Sus scrofa UNC13D, Unc-13 homolog D

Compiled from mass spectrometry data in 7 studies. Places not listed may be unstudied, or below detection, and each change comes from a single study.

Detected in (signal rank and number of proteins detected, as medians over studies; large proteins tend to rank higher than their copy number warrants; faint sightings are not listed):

  stomach pylorus; rank 610 of 3000 (1 study)
  proximal colon; rank 2300 of 3500 (1 study)
  pancreatic ductal organoids; rank 3700 of 8300 (1 study)
  lung; rank 2800 of 4600 (1 study)
  lung; rank 3400 of 6100 (1 study)
  liver; rank 3300 of 5600 (1 study)
  pancreas; rank 4400 of 6900 (1 study)

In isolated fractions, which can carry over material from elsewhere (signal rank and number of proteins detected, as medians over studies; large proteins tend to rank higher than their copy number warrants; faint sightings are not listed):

  gastric parietal cells, tubulovesicles; rank 330 of 2400 (1 study)
  gastric parietal cells, stimulation-associated vesicles; rank 420 of 2400 (1 study)